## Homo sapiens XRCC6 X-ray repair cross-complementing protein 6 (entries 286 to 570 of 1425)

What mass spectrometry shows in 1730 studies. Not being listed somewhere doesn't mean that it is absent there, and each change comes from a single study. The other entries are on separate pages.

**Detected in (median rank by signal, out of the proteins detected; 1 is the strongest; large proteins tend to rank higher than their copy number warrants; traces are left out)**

- hTERT RPE-1 cells	#150 of 7100 (3 studies, 91 to 220)
- Ishikawa cells	#130 of 5400 (2 studies, 62 to 190)
- CHP-212 cells	#77 of 1900 (1 study)
- MM6 cells	#140 of 5900 (1 study)
- hCMEC/D3 cells	#130 of 5500 (2 studies)
- WM-266-4 cells	#88 of 2500 (1 study)
- iPSC-derived neurons	#150 of 6800 (6 studies, 32 to 390)
- UPMM3 cells	#100 of 3200 (1 study)
- NCI-H2030 cells	#130 of 5600 (2 studies, 91 to 180)
- MNT-1 cells	#140 of 5800 (2 studies, 75 to 200)
- osteoblasts	#150 of 7100 (1 study)
- bone marrow stromal stem cells	#110 of 3700 (1 study)
- T-REx-293 cells	#150 of 7100 (2 studies, 98 to 200)
- pluripotent stem cell-derived neurons	#120 of 4100 (1 study)
- AsPC-1 cells	#110 of 4000 (3 studies, 85 to 140)
- AML cells	#140 of 5800 (4 studies, 83 to 180)
- OECM-1 cells	#150 of 6700 (1 study)
- HPAC cells	#89 of 2400 (3 studies, 42 to 160)
- OKF6/TERT1 cells	#120 of 4100 (1 study)
- HBEC3-KT cells	#120 of 4600 (1 study)
- myospheres	#91 of 2500 (1 study)
- Burkitt lymphoma tumor	#130 of 4900 (1 study)
- OV231 cells	#160 of 7200 (1 study)
- leukemic stem/progenitor cells	#160 of 7800 (1 study)
- 2102Ep cells	#100 of 3200 (1 study)
- prostate tumor xenograft	#72 of 1500 (1 study)
- HCC827 cells	#120 of 4500 (2 studies, 42 to 210)
- iPSC-derived neural stem cells (Homo sapiens with Zika virus)	#72 of 1500 (1 study)
- Ramos cells	#120 of 4500 (5 studies, 61 to 190)
- pancreatic tumor epithelium	#100 of 3200 (1 study)
- UT-7 cells	#140 of 5900 (1 study)
- UM-UC-3 cells	#120 of 4100 (2 studies, 67 to 170)
- A549 cells (Homo sapiens with Influenza B virus)	#140 of 5300 (1 study)
- ME-1 cells	#140 of 5800 (1 study)
- cultured breast cell line	#160 of 6900 (1 study)
- SUP-T1 cells	#98 of 2700 (2 studies, 67 to 130)
- NBL-S cells	#120 of 3900 (1 study)
- dermal lymphatic endothelial cells	#130 of 4600 (1 study)
- low-density neutrophils	#110 of 3200 (1 study)
- skin tumor	#110 of 3500 (2 studies)
- HEK293 cells	#140 of 5400 (53 studies, middle half 90 to 190)
- HPNE cells	#130 of 4900 (1 study)
- HMC3 cells	#170 of 8100 (2 studies, 110 to 230)
- intestinal epithelial cell monolayers	#140 of 5500 (1 study)
- pancreatic cancer cells	#150 of 6300 (3 studies, 39 to 290)
- T47D cells	#130 of 4300 (8 studies, middle half 86 to 200)
- urothelial cells	#170 of 7500 (1 study)
- colorectal cancer organoids	#130 of 4600 (4 studies, 57 to 160)
- MelJuSo cells	#140 of 5000 (2 studies, 89 to 180)
- craniopharyngioma	#120 of 3600 (1 study)
- H441 cells	#170 of 7600 (3 studies, 82 to 270)
- BT-20 cells	#150 of 6000 (2 studies, 95 to 200)
- WPMY-1 cells	#110 of 3100 (1 study)
- pericytes (Homo sapiens with Human immunodeficiency virus 1 with Severe acute respiratory syndrome coronavirus 2)	#160 of 6500 (1 study)
- urothelial cells (Homo sapiens with BK polyomavirus)	#170 of 7500 (1 study)
- midbrain organoids	#130 of 4400 (2 studies, 110 to 150)
- N/TERT keratinocytes	#130 of 4700 (1 study)
- NLF cells	#120 of 3600 (1 study)
- neuroblastoma cells	#100 of 2700 (2 studies, 50 to 150)
- stem cell-derived cardiomyocyte aggregates	#120 of 4000 (1 study)
- HSB-2 cells	#120 of 3300 (1 study)
- proximal tubular epithelial cells	#160 of 6400 (1 study)
- cartilage chondrocytes	#110 of 3100 (1 study)
- umbilical vein endothelial cells	#130 of 4100 (6 studies, 100 to 390)
- HEK293T cells (Homo sapiens with Human immunodeficiency virus 1)	#57 of 800 (1 study)
- MM.1S cells	#150 of 5600 (8 studies, middle half 75 to 190)
- PC-3 cells	#160 of 5800 (10 studies, middle half 120 to 320)
- OE19 cells	#120 of 3200 (1 study)
- monocytes (Homo sapiens with Zika virus)	#110 of 2800 (1 study)
- THP-1 cells (Homo sapiens with Mycobacterium marinum)	#110 of 3100 (1 study)
- A375 cells	#150 of 5600 (16 studies, middle half 110 to 240)
- SK-MEL-2 cells	#170 of 6600 (1 study)
- NCI-H23 cells	#150 of 5400 (2 studies, 130 to 180)
- BE(2)-C cells	#150 of 5400 (2 studies, 110 to 190)
- astrocytes	#130 of 4000 (3 studies, 100 to 480)
- UMRC-2 cells	#100 of 2400 (1 study)
- PL45 cells	#100 of 2500 (1 study)
- HEK293 Flp-In cells	#190 of 8400 (1 study)
- A549-hACE2 cells (Homo sapiens with Severe acute respiratory syndrome coronavirus 2)	#170 of 6700 (1 study)
- MV4-11 cells	#170 of 6300 (6 studies, 58 to 240)
- synovial membrane	#170 of 7000 (1 study)
- A549-hACE2 cells	#170 of 6700 (1 study)
- MRC-5 cells	#120 of 3500 (3 studies, 92 to 480)
- DKFZ-BT40 cells	#160 of 5600 (1 study)
- Mono-Mac-6 cells	#160 of 6000 (1 study)
- BEAS-2B cells	#100 of 2500 (3 studies, 85 to 200)
- A2780 cells	#160 of 6100 (4 studies, 130 to 180)
- ovarian tumor	#180 of 7300 (3 studies, 120 to 390)
- RD cells	#180 of 7700 (2 studies, 130 to 240)
- LM3 cells	#150 of 5300 (1 study)
- MIA PaCa-2 cells	#150 of 5100 (13 studies, middle half 96 to 280)
- iPSC-derived cardiomyocytes	#140 of 4600 (8 studies, middle half 100 to 200)
- THP-1 macrophages	#120 of 3200 (11 studies, middle half 98 to 330)
- peripheral blood mononuclear cells	#160 of 5900 (5 studies, 44 to 480)
- MCF7 cells	#140 of 4100 (38 studies, middle half 88 to 200)
- Panc-1 cells	#160 of 5300 (9 studies, middle half 120 to 200)
- QBI-293 cells	#180 of 7000 (1 study)
- OCI cells	#120 of 2900 (1 study)
- brain microvascular endothelial cells	#150 of 4900 (5 studies, 130 to 180)
- 22Rv1 cells	#150 of 5100 (9 studies, middle half 56 to 180)
- ARPE-19 cells	#170 of 6600 (2 studies, 100 to 250)
- dermal microvascular endothelial cells	#180 of 6700 (2 studies, 69 to 280)
- ACHN cells	#130 of 3400 (1 study)
- CD4+ T cells	#110 of 2700 (5 studies, 38 to 220)
- H1299 cells	#180 of 7300 (3 studies, 160 to 340)
- pericytes (Homo sapiens with Severe acute respiratory syndrome coronavirus 2)	#180 of 6500 (1 study)
- kidney tubulointerstitium	#180 of 6800 (1 study)
- HMy2.C1R cells	#190 of 7700 (1 study)
- HFE cells	#89 of 1700 (1 study)
- SCaBER cells	#160 of 5400 (1 study)
- LS1034 cells	#190 of 7900 (1 study)
- T cells	#130 of 3700 (7 studies, 86 to 320)
- AC16 cells	#180 of 6500 (2 studies, 110 to 250)
- MDA-MB-231 cells	#140 of 4100 (38 studies, middle half 100 to 230)
- PC-3 and PC-3M cells	#110 of 2600 (1 study)
- induced neurons	#170 of 5900 (5 studies, 92 to 270)
- LN-229 cells	#98 of 2000 (2 studies, 69 to 130)
- trophoblast stem cells	#160 of 5200 (2 studies, 140 to 180)
- HUVEC	#170 of 6000 (7 studies, 87 to 280)
- UPMM2 cells	#120 of 3000 (1 study)
- NT2 cells	#170 of 6100 (2 studies, 160 to 180)
- SK-MEL-147 cells	#200 of 8000 (1 study)
- DAOY cells	#170 of 5900 (2 studies)
- RPE1 cells	#120 of 3000 (6 studies, 50 to 190)
- spleen	#130 of 3200 (1 study)
- HPAF-II cells	#140 of 3800 (2 studies, 100 to 180)
- U251 cells	#170 of 5400 (3 studies, 59 to 170)
- ALL-SIL cells	#130 of 3300 (1 study)
- CHLA-266 cells	#120 of 2700 (1 study)
- ChiPS4 cells	#140 of 3900 (1 study)
- LS174T cells	#160 of 4700 (2 studies, 130 to 180)
- A-498 cells	#170 of 5300 (2 studies, 150 to 190)
- NUGC cells	#110 of 2200 (1 study)
- B cells	#120 of 2900 (3 studies, 110 to 510)
- podocytes	#120 of 2700 (2 studies, 97 to 140)
- HEK293A cells	#160 of 4400 (1 study)
- RERF-LC-KJ cells	#140 of 3300 (1 study)
- HCA2 fibroblasts	#100 of 2000 (1 study)
- WM239A cells	#200 of 7200 (1 study)
- Huh1 cells	#180 of 5900 (2 studies, 160 to 210)
- RPTEC/TERT1 cells	#140 of 3300 (2 studies, 130 to 150)
- NCI-H1975 cells	#180 of 5500 (2 studies, 97 to 260)
- prostate cancer organoids	#200 of 7100 (1 study)
- HFFF2 cells	#200 of 6700 (1 study)
- H460 cells	#170 of 4800 (2 studies, 120 to 220)
- pleura	#180 of 5500 (1 study)
- BLM cells	#220 of 7700 (1 study)
- cholangiocytes	#210 of 7500 (1 study)
- N/TERT-1 keratinocytes	#200 of 6900 (1 study)
- A1847 cells	#160 of 4400 (1 study)
- AMO-1 cells	#160 of 3900 (2 studies, 93 to 220)
- BJ-5ta cells	#200 of 6400 (1 study)
- BT12 cells	#120 of 2400 (1 study)
- patient-derived glioblastoma cells	#160 of 4100 (1 study)
- BJ fibroblasts	#120 of 2500 (1 study)
- Kasumi-1 cells	#170 of 4500 (3 studies, 85 to 250)
- endometrium	#160 of 4000 (1 study)
- LX-2 cells	#220 of 7300 (2 studies, 130 to 300)
- retina	#160 of 4100 (2 studies, 100 to 220)
- H4 neuroglioma cells	#150 of 3500 (1 study)
- EA.hy926 cells	#220 of 7900 (2 studies, 150 to 300)
- HT-1080 cells	#180 of 5000 (5 studies, 56 to 240)
- choroid plexus organoids	#200 of 6300 (1 study)
- RPMI-8226 cells	#180 of 4900 (3 studies, 100 to 300)
- breast lobules	#78 of 900 (1 study)
- endothelial cells	#140 of 2700 (2 studies, 120 to 160)
- intermediate monocytes	#170 of 4100 (1 study)
- fibroblasts	#200 of 5700 (6 studies, 91 to 420)
- dentate gyrus	#180 of 4900 (1 study)
- diffuse intrinsic pontine glioma cells	#140 of 2600 (1 study)
- 786-O cells	#110 of 1600 (3 studies, 66 to 130)
- MEG-01 cells	#230 of 7300 (2 studies, 180 to 280)
- CD8+ T cells	#130 of 2400 (4 studies, 53 to 640)
- SEM cells	#240 of 8100 (1 study)
- OPM-2 cells	#240 of 8100 (1 study)
- intervertebral disc (Homo sapiens with Mycobacterium tuberculosis)	#100 of 1400 (1 study)
- LPS141 cells	#220 of 6600 (1 study)
- breast cell lines	#130 of 2300 (1 study)
- SGBS preadipocytes	#140 of 2600 (1 study)
- PSN1 cells	#260 of 8900 (1 study)
- hepatic progenitor cells	#160 of 3400 (1 study)
- dental pulp stem cells	#180 of 4400 (1 study)
- MD55A3 cells	#240 of 7700 (1 study)
- HFF cells infected with parasites (Toxoplasma gondii with Homo sapiens)	#180 of 4000 (1 study)
- lung tumor	#190 of 4700 (5 studies, 100 to 300)
- brain organoids (Homo sapiens with Oropouche virus)	#200 of 5200 (1 study)
- A431/CCKBR cells	#170 of 3500 (1 study)
- triple-negative breast cancer cells	#140 of 2300 (1 study)
- SK-N-BE(2)-C cells	#200 of 4700 (1 study)
- iPSC-derived midbrain progenitor cells	#230 of 6700 (1 study)
- trophectoderm stem cells	#160 of 3000 (1 study)
- honeycomb cyst airway	#170 of 3500 (1 study)
- IGROV1 cells	#210 of 5200 (1 study)
- skin mast cells	#160 of 2900 (1 study)
- JHOC-5 cells	#240 of 6900 (2 studies, 120 to 350)
- IMR-32 cells	#160 of 3200 (1 study)
- SH-SY5Y cells	#240 of 7100 (16 studies, middle half 180 to 330)
- MOLM-13 cells	#200 of 4800 (4 studies, 91 to 290)
- SK-HEP-1 cells	#180 of 3600 (1 study)
- A549 cells (Homo sapiens with Severe acute respiratory syndrome coronavirus 2)	#190 of 4100 (4 studies, 80 to 280)
- colon organoids	#170 of 3300 (3 studies, 90 to 270)
- T24 cells	#190 of 4400 (4 studies, 39 to 390)
- liver metastasis	#240 of 7000 (1 study)
- K562 cells	#220 of 5900 (24 studies, middle half 140 to 290)
- glioblastoma tumor	#160 of 3100 (1 study)
- PEO1 cells	#230 of 6300 (1 study)
- frontal lobe	#160 of 3000 (1 study)
- iPSC-derived endothelial cells	#240 of 6700 (1 study)
- adipose tissue mast cells	#160 of 3000 (1 study)
- iPSC-derived cardioids	#200 of 4600 (1 study)
- air-liquid interface bronchial epithelial cultures (Homo sapiens with Rhinovirus C)	#130 of 1900 (1 study)
- OVCAR-3 cells	#260 of 7300 (3 studies, 140 to 500)
- NCI-H660 cells	#290 of 9500 (1 study)
- PANC-1 and stellate cell co-culture	#140 of 2200 (1 study)
- Capan-2 cells	#150 of 2400 (3 studies, 140 to 190)
- A375R cells	#230 of 5600 (1 study)
- HEK293T cells (Homo sapiens with Human immunodeficiency virus 2)	#87 of 820 (1 study)
- LGG275 astrocytoma cells	#220 of 5300 (1 study)
- pelvis	#220 of 5400 (1 study)
- SQ20B cells	#170 of 3200 (1 study)
- OVCAR-8 cells	#240 of 6000 (3 studies, 85 to 250)
- LP-1 cells	#280 of 8100 (1 study)
- Tig120 fibroblasts	#180 of 3500 (1 study)
- C-33 A cells	#110 of 1400 (1 study)
- iPSC-derived microglia	#210 of 4800 (4 studies, 110 to 700)
- 1411H cells	#140 of 2100 (1 study)
- HaCaT cells	#150 of 2300 (10 studies, middle half 120 to 240)
- JSQ-3 cells	#180 of 3300 (1 study)
- A431 cells	#250 of 6200 (4 studies, 230 to 250)
- A549-ACE2 cells (Homo sapiens with Severe acute respiratory syndrome-related coronavirus)	#240 of 5700 (1 study)
- brain endothelial cells	#290 of 8500 (1 study)
- VM-Cub-1 cells	#160 of 2400 (1 study)
- HPDE cells	#160 of 2500 (1 study)
- glioblastoma stem cells	#170 of 2900 (2 studies, 97 to 250)
- MCF10A cells	#190 of 3400 (11 studies, middle half 140 to 260)
- cortical neurons	#150 of 2200 (1 study)
- Caki-2 cells	#150 of 2100 (2 studies, 130 to 170)
- monocytes	#170 of 2900 (4 studies, 110 to 270)
- iPSC-derived neural stem cells (Homo sapiens with Dengue virus)	#120 of 1500 (1 study)
- hepatocyte-like cells	#180 of 3300 (1 study)
- endothelial colony forming cells	#300 of 8300 (1 study)
- organotypic epidermis	#270 of 6700 (1 study)
- iris	#170 of 2800 (1 study)
- nasal epithelium ALI culture (Homo sapiens with Severe acute respiratory syndrome coronavirus 2)	#210 of 4300 (1 study)
- aortic endothelial cells	#260 of 6100 (2 studies, 190 to 320)
- kidney organoids	#200 of 3800 (2 studies, 150 to 250)
- HT-29 cells	#280 of 7100 (6 studies, 120 to 360)
- CFPAC-1 cells	#160 of 2200 (2 studies, 150 to 160)
- Caki-1 cells	#160 of 2200 (3 studies, 83 to 230)
- RCC4 cells	#260 of 6300 (1 study)
- MFM223 and MDA-MB-231 cells	#280 of 6900 (1 study)
- SK-OV-3 cells	#210 of 3900 (5 studies, 68 to 710)
- MDA-MB-415 cells	#220 of 4000 (1 study)
- HD-MB03 cells	#220 of 4300 (2 studies, 210 to 230)
- ECRF24 cells	#200 of 3300 (1 study)
- hepatic stellate cells	#270 of 6400 (1 study)
- lung microvascular endothelial cells	#230 of 4600 (1 study)
- nasal epithelium ALI culture	#220 of 4300 (1 study)
- glioblastoma	#200 of 3400 (8 studies, middle half 100 to 340)
- MKN cells	#160 of 2200 (1 study)
- prostate cancer cells	#230 of 4500 (4 studies, 110 to 540)
- breast tumor	#200 of 3200 (9 studies, middle half 140 to 240)
- pancreatic islets	#240 of 4700 (3 studies, 170 to 240)
- ES-2 cells	#240 of 4800 (1 study)
- bone marrow-derived mesenchymal stromal cells	#89 of 650 (1 study)
- H292 cells	#140 of 1700 (1 study)
- pancreatic cancer cell lines	#210 of 3500 (1 study)
- iPSC-derived dopaminergic neurons	#330 of 8800 (1 study)
- iPSC-derived neural stem cells	#140 of 1500 (1 study)
- SUIT-2 cells	#170 of 2300 (2 studies)
- colon mucosa	#220 of 3700 (4 studies, 170 to 300)
- NCI-H1650 cells	#210 of 3300 (1 study)
- WI-38 cells	#180 of 2500 (1 study)
- vertebra	#270 of 5700 (1 study)
- ileum	#220 of 3500 (1 study)
- DU145 cells	#280 of 6200 (2 studies, 180 to 390)
- epidermis of skin equivalent	#220 of 3700 (1 study)
- mesenchymal stem cells	#250 of 4800 (4 studies, 110 to 520)
- EGI-1 cells	#280 of 5800 (1 study)
- bone marrow plasma cells	#260 of 4900 (2 studies, 220 to 290)
- SCC61 cells	#210 of 3300 (1 study)
- kidney endothelial cells	#340 of 8500 (1 study)
- vertebra bone marrow	#270 of 5400 (1 study)
- hTERT-BJ-5ta fibroblasts	#180 of 2300 (1 study)
- HBLAK cells	#180 of 2400 (1 study)